# VIM (Uncharacterized protein), Oryctolagus cuniculus

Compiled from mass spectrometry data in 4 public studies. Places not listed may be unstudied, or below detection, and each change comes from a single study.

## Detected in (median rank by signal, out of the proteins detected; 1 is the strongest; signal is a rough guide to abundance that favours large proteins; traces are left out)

heart left ventricle — no. 41 of 4300 (1 study)
liver — no. 210 of 800 (2 studies, 190 to 230)

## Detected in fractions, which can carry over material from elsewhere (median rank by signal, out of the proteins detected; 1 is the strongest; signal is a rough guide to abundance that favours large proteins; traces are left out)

brain, extracellular vesicles — no. 21 of 1600 (1 study)